# Vacuolar import/degradation Vid27 C-terminal domain-containing protein (TGGT1_252510) in Toxoplasma gondii

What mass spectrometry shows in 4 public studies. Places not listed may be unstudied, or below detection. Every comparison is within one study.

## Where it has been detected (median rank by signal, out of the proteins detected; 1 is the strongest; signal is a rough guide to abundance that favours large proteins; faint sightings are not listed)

- tachyzoites | #1100 of 4400 (3 studies, 1100 to 1300)
- cultured cells | #1200 of 2600 (1 study)

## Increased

- iron depletion (deferoxamine) vs control [Toxoplasma gondii GT1 tachyzoites purified from infected human foreskin fibroblast cultures]: 1.7-fold (n=3)